Title: Neurospora crassa MGS207 protein (NCU00518)

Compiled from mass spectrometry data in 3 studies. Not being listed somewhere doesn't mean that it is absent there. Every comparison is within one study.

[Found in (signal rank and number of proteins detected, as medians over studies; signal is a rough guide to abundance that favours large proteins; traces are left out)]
mycelium — #1000 of 3600 (1 study)
conidia — #1600 of 3600 (1 study)
cultured cells — #1600 of 3200 (2 studies, 1500 to 1800)